**Proteome response of human Jurkat T-cell leukemia cells to the BCL-2/BCL-xL degrader WH244**

WH244 is a proteolysis-targeting chimera (PROTAC) that joins a BCL-2/BCL-xL binding warhead to a ligand for the VHL E3 ubiquitin ligase. By bringing the two together, it marks BCL-2 and BCL-xL for ubiquitination and destruction by the proteasome. Jurkat T-cell leukemia cells were treated with 100 nM WH244 or DMSO vehicle for 8 hours, and whole-cell proteins were compared to look for degradation of unintended targets.

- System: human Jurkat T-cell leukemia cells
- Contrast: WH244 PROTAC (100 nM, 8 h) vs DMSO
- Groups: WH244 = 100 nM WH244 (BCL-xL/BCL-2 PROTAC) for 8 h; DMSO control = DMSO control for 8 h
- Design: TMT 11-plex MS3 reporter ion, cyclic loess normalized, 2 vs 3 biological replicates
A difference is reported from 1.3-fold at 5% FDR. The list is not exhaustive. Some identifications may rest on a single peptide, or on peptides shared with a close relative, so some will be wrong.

Of 5618 proteins compared, 1 was higher and none lower in “WH244” than in “DMSO control”.

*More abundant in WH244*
PMS1: 1.8-fold, 2/2 agree, q=0.005.

One protein passed the significance test: PMS1, a component of the DNA mismatch-repair system, rose less than twofold. No decrease passed the test, which points to limited off-target degradation at this dose and time. The intended targets BCL-2 and BCL-xL were not detected by this tandem-mass-tag method, so their degradation cannot be judged from this list.